Sus scrofa HECT-type E3 ubiquitin transferase (HUWE1) [F1RUH0]

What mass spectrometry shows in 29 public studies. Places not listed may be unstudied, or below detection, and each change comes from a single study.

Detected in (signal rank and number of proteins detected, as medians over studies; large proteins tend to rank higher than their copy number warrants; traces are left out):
  granulosa cells: no. 280 of 3700 (2 studies, 200 to 370)
  blood plasma: no. 180 of 1000 (1 study)
  caudate nucleus: no. 550 of 5100 (1 study)
  endometrium: no. 580 of 5100 (1 study)
  cerebral cortex: no. 580 of 4600 (1 study)
  anterior pituitary cells: no. 700 of 6400 (1 study)
  left atrium: no. 650 of 5200 (1 study)
  left ventricle: no. 660 of 5000 (1 study)
  right ventricle: no. 670 of 5000 (1 study)
  right atrium: no. 710 of 5200 (1 study)
  pituitary gland: no. 1000 of 6400 (1 study)
  pancreatic ductal organoids: no. 1300 of 8300 (1 study)
  oocytes: no. 570 of 1700 (1 study)
  peripheral blood mononuclear cells: no. 740 of 2800 (1 study)
  liver: no. 1200 of 5600 (1 study)
  sperm: no. 600 of 1300 (1 study)
  heart: no. 840 of 2400 (1 study)
  lung lower lobe: no. 1000 of 3200 (1 study)
  pancreas: no. 1500 of 6500 (2 studies, 1400 to 1600)
  kidney: no. 1200 of 3300 (1 study)
  lung upper lobe: no. 1100 of 2900 (1 study)
  fermented sausage (Sus scrofa with Lactococcus lactis): no. 910 of 1900 (1 study)
  longissimus dorsi muscle: no. 1500 of 5100 (1 study)
  IPEC-J2 cells: no. 950 of 2000 (1 study)
  vocal fold: no. 880 of 1600 (1 study)
  IPEC-J2 cells (Sus scrofa with Salmonella enterica): no. 1100 of 2100 (1 study)
  small intestine submucosa: no. 890 of 1300 (1 study)
  airway leukocytes: no. 1200 of 2400 (1 study)
  lung: no. 1700 of 4200 (2 studies, 1500 to 1900)
  artery: no. 1200 of 2100 (1 study)
  breast: no. 1300 of 2200 (1 study)
  skeletal muscle: no. 1600 of 3000 (1 study)
  lung: no. 2000 of 4600 (1 study)
  heart left ventricle: no. 1800 of 3500 (1 study)
  jejunum: no. 2000 of 3500 (1 study)
  cecum: no. 2100 of 3500 (1 study)
  stomach pylorus: no. 2000 of 3000 (1 study)
  duodenum: no. 2300 of 3500 (1 study)
  ileum: no. 2300 of 3300 (1 study)